# C4B63_38g295 (Putative choline/carnitine O-acyltransferase) in Trypanosoma cruzi

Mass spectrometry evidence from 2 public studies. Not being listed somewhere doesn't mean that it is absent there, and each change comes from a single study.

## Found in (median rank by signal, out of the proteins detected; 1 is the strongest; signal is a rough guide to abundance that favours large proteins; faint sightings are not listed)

cultured cells (Trypanosoma cruzi with Rattus norvegicus) | #120 of 3100 (1 study)
cultured cells | #740 of 3200 (1 study)
trypomastigotes | #1500 of 2300 (1 study)

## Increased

metacyclic trypomastigotes vs epimastigotes [Trypanosoma cruzi Sylvio X10 metacyclic trypomastigotes purified from culture vs Trypanosoma cruzi Sylvio X10 epimastigotes from axenic culture]: 3.3x (n=4)
amastigotes vs epimastigotes [Trypanosoma cruzi Sylvio X10 amastigotes purified from infected H9-C2 cardiomyocyte cultures vs Trypanosoma cruzi Sylvio X10 epimastigotes from axenic culture]: 4.9x (n=4)
cell-derived trypomastigotes vs epimastigotes [Trypanosoma cruzi Sylvio X10 cell culture-derived trypomastigotes from infected H9-C2 cardiomyocyte cultures vs Trypanosoma cruzi Sylvio X10 epimastigotes from axenic culture]: 1.5x (n=4)